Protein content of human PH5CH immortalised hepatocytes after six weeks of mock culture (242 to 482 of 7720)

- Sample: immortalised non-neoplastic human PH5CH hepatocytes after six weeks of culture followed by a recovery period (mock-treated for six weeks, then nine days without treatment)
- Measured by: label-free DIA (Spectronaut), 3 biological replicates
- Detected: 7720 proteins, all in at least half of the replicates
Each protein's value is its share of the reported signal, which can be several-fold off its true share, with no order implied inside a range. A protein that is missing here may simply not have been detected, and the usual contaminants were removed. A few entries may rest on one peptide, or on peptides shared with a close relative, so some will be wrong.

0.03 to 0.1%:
- ACTN4 Alpha-actinin-4
- ACTR3 Actin-related protein 3
- AFG2A ATPase family gene 2 protein homolog A
- AK5 Adenylate kinase isoenzyme 5
- ALDOC Fructose-bisphosphate aldolase C
- ANP32B Acidic leucine-rich nuclear phosphoprotein 32 family member B
- ANXA6 Annexin A6
- APMAP Adipocyte plasma membrane-associated protein
- ARHGDIA Rho GDP-dissociation inhibitor 1
- ARPC3 Actin-related protein 2/3 complex subunit 3
- ATP5PO ATP synthase peripheral stalk subunit OSCP, mitochondrial
- BSG Basigin
- BUB3 Mitotic checkpoint protein BUB3
- CACYBP Calcyclin-binding protein
- CAD Multifunctional protein CAD
- CALM1/CALM2/CALM3 Calmodulin-1
- CALU Calumenin
- CAPRIN1 Caprin-1
- CAPZB F-actin-capping protein subunit beta
- CCDC106 Coiled-coil domain-containing protein 106
- CCT2 T-complex protein 1 subunit beta
- CCT4 T-complex protein 1 subunit delta
- CCT7 T-complex protein 1 subunit eta
- CNN2 Calponin-2
- COPA Coatomer subunit alpha
- CORO1C Coronin-1C
- COTL1 Coactosin-like protein
- COX4I1 Cytochrome c oxidase subunit 4 isoform 1, mitochondrial
- CTTN Src substrate cortactin
- CUTA Protein CutA
- DBN1 Drebrin
- DDOST Dolichyl-diphosphooligosaccharide--protein glycosyltransferase 48 kDa subunit
- DDX17 Probable ATP-dependent RNA helicase DDX17
- DDX21 Nucleolar RNA helicase 2
- DEK Protein DEK
- DNM2 Dynamin-2
- DOCK9 Dedicator of cytokinesis protein 9
- DUT Deoxyuridine 5'-triphosphate nucleotidohydrolase, mitochondrial
- DYNLRB2 Dynein light chain roadblock-type 2
- EIF2S3 Eukaryotic translation initiation factor 2 subunit 3
- EIF3A Eukaryotic translation initiation factor 3 subunit A
- EIF3B Eukaryotic translation initiation factor 3 subunit B
- EIF3C Eukaryotic translation initiation factor 3 subunit C
- EIF3G Eukaryotic translation initiation factor 3 subunit G
- EIF3H Eukaryotic translation initiation factor 3 subunit H
- EIF4A2 Eukaryotic initiation factor 4A-II
- EIF4A3 Eukaryotic initiation factor 4A-III
- EIF4G1 Eukaryotic translation initiation factor 4 gamma 1
- EIF5 Eukaryotic translation initiation factor 5
- EIF6 Eukaryotic translation initiation factor 6
- ELAVL1 ELAV-like protein 1
- ERP29 Endoplasmic reticulum resident protein 29
- FKBP1A Peptidyl-prolyl cis-trans isomerase FKBP1A
- FKBP3 Peptidyl-prolyl cis-trans isomerase FKBP3
- FKBP4 Peptidyl-prolyl cis-trans isomerase FKBP4
- FLNB Filamin-B
- FUBP1 Far upstream element-binding protein 1
- G3BP1 Ras GTPase-activating protein-binding protein 1
- GANAB Neutral alpha-glucosidase AB
- GEMIN2 Gem-associated protein 2
- GLRX3 Glutaredoxin-3
- GOT2 Aspartate aminotransferase, mitochondrial
- GPI Glucose-6-phosphate isomerase
- GSTP1 Glutathione S-transferase P
- H1-3 Histone H1.3
- H2AZ1/H2AZ2 Histone H2A.Z
- HARS1 Histidine--tRNA ligase, cytoplasmic
- HMGB1 High mobility group protein B1
- HNRNPL Heterogeneous nuclear ribonucleoprotein L
- HSPA4 Heat shock 70 kDa protein 4
- ILF2 Interleukin enhancer-binding factor 2
- IMPDH2 Inosine-5'-monophosphate dehydrogenase 2
- IPO5 Importin-5
- ITGB1 Integrin beta-1
- LAMP1 Lysosome-associated membrane glycoprotein 1
- LRPPRC Leucine-rich PPR motif-containing protein, mitochondrial
- LSM3 U6 snRNA-associated Sm-like protein LSm3
- MACROH2A1 Core histone macro-H2A.1
- MATR3 Matrin-3
- MCM3 DNA replication licensing factor MCM3
- MDH1 Malate dehydrogenase, cytoplasmic
- MSN Moesin
- MYH10 Myosin-10
- MYH11 Myosin-11
- MYH9 Myosin-9
- NAP1L4 Nucleosome assembly protein 1-like 4
- NASP Nuclear autoantigenic sperm protein
- NKRF NF-kappa-B-repressing factor
- NQO1 NAD(P)H dehydrogenase [quinone] 1
- OLA1 Obg-like ATPase 1
- PABPN1 Polyadenylate-binding protein 2
- PARK7 Parkinson disease protein 7
- PCBD1 Pterin-4-alpha-carbinolamine dehydratase
- PCBP1 Poly(rC)-binding protein 1
- PDCD5 Programmed cell death protein 5
- PEBP1 Phosphatidylethanolamine-binding protein 1
- PGD 6-phosphogluconate dehydrogenase, decarboxylating
- PGLS 6-phosphogluconolactonase
- PLEC Plectin
- PPA1 Inorganic pyrophosphatase
- PPP1CA Serine/threonine-protein phosphatase PP1-alpha catalytic subunit
- PPP2R1A Serine/threonine-protein phosphatase 2A 65 kDa regulatory subunit A alpha isoform
- PRDX3 Thioredoxin-dependent peroxide reductase, mitochondrial
- PRDX5 Peroxiredoxin-5, mitochondrial
- PSMA1 Proteasome subunit alpha type-1
- PSMB2 Proteasome subunit beta type-2
- PSMC1 26S proteasome regulatory subunit 4
- PSMC2 26S proteasome regulatory subunit 7
- PSMC3 26S proteasome regulatory subunit 6A
- PTBP1 Polypyrimidine tract-binding protein 1
- RAB1B Ras-related protein Rab-1B
- RAB7A Ras-related protein Rab-7a
- RAC1 Ras-related C3 botulinum toxin substrate 1
- RALY RNA-binding protein Raly
- RANBP1 Ran-specific GTPase-activating protein
- RBBP4 Histone-binding protein RBBP4
- RBM14 RNA-binding protein 14
- RBMX RNA-binding motif protein, X chromosome
- RCC1 Regulator of chromosome condensation
- ROBO1 Roundabout homolog 1
- RPL19 Large ribosomal subunit protein eL19
- RPL23 Large ribosomal subunit protein uL14
- RPL23A Large ribosomal subunit protein uL23
- RPL24 Large ribosomal subunit protein eL24
- RPL28 Large ribosomal subunit protein eL28
- RPL36 Large ribosomal subunit protein eL36
- RPL9 Large ribosomal subunit protein uL6
- RPN1 Dolichyl-diphosphooligosaccharide--protein glycosyltransferase subunit 1
- RPS26 Small ribosomal subunit protein eS26
- RPS27L Ribosomal protein eS27-like
- RPS7 Small ribosomal subunit protein eS7
- RTN4 Reticulon-4
- RUVBL1 RuvB-like 1
- RUVBL2 RuvB-like 2
- S100A11 Protein S100-A11
- SAR1A Small COPII coat GTPase SAR1A
- SARNP SAP domain-containing ribonucleoprotein
- SCGB1A1 Uteroglobin
- SEPTIN11 Septin-11
- SEPTIN9 Septin-9
- SERBP1 SERPINE1 mRNA-binding protein 1
- SF3B1 Splicing factor 3B subunit 1
- SF3B2 Splicing factor 3B subunit 2
- SHMT2 Serine hydroxymethyltransferase, mitochondrial
- SLC25A3 Solute carrier family 25 member 3
- SNRNP70 U1 small nuclear ribonucleoprotein 70 kDa
- SNRPD2 Small nuclear ribonucleoprotein Sm D2
- SOD1 Superoxide dismutase [Cu-Zn]
- SRM Spermidine synthase
- SSBP1 Single-stranded DNA-binding protein, mitochondrial
- SUMO2 Small ubiquitin-related modifier 2
- SYNCRIP Heterogeneous nuclear ribonucleoprotein Q
- TALDO1 Transaldolase
- THBS1 Thrombospondin-1
- TMPO Lamina-associated polypeptide 2, isoforms beta/gamma
- TUBB6 Tubulin beta-6 chain
- TXNDC5 Thioredoxin domain-containing protein 5
- U2AF2 Splicing factor U2AF 65 kDa subunit
- UBE2M NEDD8-conjugating enzyme Ubc12
- USP14 Ubiquitin carboxyl-terminal hydrolase 14
- VCL Vinculin
- YBX1 Y-box-binding protein 1
- ZNF692 Zinc finger protein 692
- ZYX Zyxin

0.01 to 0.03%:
- ABCE1 ATP-binding cassette sub-family E member 1
- ANP32A Acidic leucine-rich nuclear phosphoprotein 32 family member A
- ANXA11 Annexin A11
- APRT Adenine phosphoribosyltransferase
- ARCN1 Coatomer subunit delta
- ARF3 ADP-ribosylation factor 3
- ARPC4 Actin-related protein 2/3 complex subunit 4
- ATAD3A ATPase family AAA domain-containing protein 3A
- ATIC Bifunctional purine biosynthesis protein ATIC
- ATP2A2 Sarcoplasmic/endoplasmic reticulum calcium ATPase 2
- BZW2 eIF5-mimic protein 1
- CAND1 Cullin-associated NEDD8-dissociated protein 1
- CCT5 T-complex protein 1 subunit epsilon
- CNDP2 Cytosolic non-specific dipeptidase
- COPB2 Coatomer subunit beta'
- COQ6 Ubiquinone biosynthesis monooxygenase COQ6, mitochondrial
- DDB1 DNA damage-binding protein 1
- DHX15 ATP-dependent RNA helicase DHX15
- DNMT1 DNA (cytosine-5)-methyltransferase 1
- DYNC1H1 Cytoplasmic dynein 1 heavy chain 1
- EIF4B Eukaryotic translation initiation factor 4B
- EWSR1 RNA-binding protein EWS
- FSCN1 Fascin
- FXR2 RNA-binding protein FXR2
- GARS1 Glycine--tRNA ligase
- GART Trifunctional purine biosynthetic protein adenosine-3
- GOT1 Aspartate aminotransferase, cytoplasmic
- HADHB Trifunctional enzyme subunit beta, mitochondrial
- HINT1 Adenosine 5'-monophosphoramidase HINT1
- HLA-A HLA class I histocompatibility antigen, A alpha chain
- HMGB3 High mobility group protein B3
- HNRNPA3 Heterogeneous nuclear ribonucleoprotein A3
- IPO7 Importin-7
- KHDRBS1 KH domain-containing, RNA-binding, signal transduction-associated protein 1
- KIF5B Kinesin-1 heavy chain
- LMNB2 Lamin-B2
- MCM2 DNA replication licensing factor MCM2
- MCM7 DNA replication licensing factor MCM7
- MKI67 Proliferation marker protein Ki-67
- PARP1 Poly [ADP-ribose] polymerase 1
- PDLIM1 PDZ and LIM domain protein 1
- PFAS Phosphoribosylformylglycinamidine synthase
- POTEKP Putative beta-actin-like protein 3
- PPP2CB Serine/threonine-protein phosphatase 2A catalytic subunit beta isoform
- PSMA5 Proteasome subunit alpha type-5
- PSMB7 Proteasome subunit beta type-7
- PSMD11 26S proteasome non-ATPase regulatory subunit 11
- PSMD2 26S proteasome non-ATPase regulatory subunit 2
- PUF60 Poly(U)-binding-splicing factor PUF60
- PYGL Glycogen phosphorylase, liver form
- RAD23B UV excision repair protein RAD23 homolog B
- RANGAP1 Ran GTPase-activating protein 1
- RAP1B Ras-related protein Rap-1b
- RARS1 Arginine--tRNA ligase, cytoplasmic
- RBM39 RNA-binding protein 39
- RHOC Rho-related GTP-binding protein RhoC
- RNH1 Ribonuclease inhibitor
- RPL30 Large ribosomal subunit protein eL30
- RUNX2 Runt-related transcription factor 2
- SEPTIN2 Septin-2
- SNRPB Small nuclear ribonucleoprotein-associated proteins B and B'
- SNRPE Small nuclear ribonucleoprotein E
- SPTAN1 Spectrin alpha chain, non-erythrocytic 1
- SPTBN1 Spectrin beta chain, non-erythrocytic 1
- SRP9 Signal recognition particle 9 kDa protein
- SRRM2 Serine/arginine repetitive matrix protein 2
- SSR1 Translocon-associated protein subunit alpha
- SSRP1 FACT complex subunit SSRP1
- SUGT1 Protein SGT1 homolog
- TLN1 Talin-1
- TRAP1 Heat shock protein 75 kDa, mitochondrial
- TXNDC17 Thioredoxin domain-containing protein 17
- TXNL1 Thioredoxin-like protein 1
- UBE2V2 Ubiquitin-conjugating enzyme E2 variant 2
- UGDH UDP-glucose 6-dehydrogenase
- USP5 Ubiquitin carboxyl-terminal hydrolase 5
- YWHAH 14-3-3 protein eta